Oryza sativa OsJ_07449 (Eukaryotic translation initiation factor 2A) [B9F0Z2]

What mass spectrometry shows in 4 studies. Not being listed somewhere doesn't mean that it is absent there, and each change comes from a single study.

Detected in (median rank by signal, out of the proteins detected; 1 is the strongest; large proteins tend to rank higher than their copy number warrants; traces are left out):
seed: no. 1500 of 6000 (1 study)
cultured cells: no. 1000 of 1900 (1 study)
leaf: no. 3000 of 7800 (3 studies, 1700 to 4900)